Possible conserved exported protein (Rv0309) in Mycobacterium tuberculosis [O07236]

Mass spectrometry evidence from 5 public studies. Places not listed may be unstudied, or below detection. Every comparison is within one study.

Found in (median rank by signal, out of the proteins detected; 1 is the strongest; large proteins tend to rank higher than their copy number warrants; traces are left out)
- cultured cells; no. 750 of 2000 (3 studies, 510 to 1500)

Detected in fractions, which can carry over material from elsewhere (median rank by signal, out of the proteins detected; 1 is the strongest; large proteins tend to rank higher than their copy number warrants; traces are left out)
- cultured cells, culture medium; no. 73 of 730 (1 study)

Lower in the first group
- DETA/NO (20 h) vs untreated [Mycobacterium tuberculosis H37Rv cultured in Middlebrook 7H9 broth]: 5.6-fold (n=3)
- zinc-limited vs zinc-replete medium [Mycobacterium tuberculosis H37Rv cultures in Sauton's medium]: quantified only in Zn replete (n=3)
- corramycin (0.125x MIC, 5 d) vs DMSO [Mycobacterium tuberculosis H37Ra cells grown in 7H9 medium with OADC]: 1.6-fold (n=4)
- acid stress pH 4.5 vs pH 6.5 [culture filtrate of Mycobacterium tuberculosis clinical isolate S169 cultures]: 2.7-fold (n=3)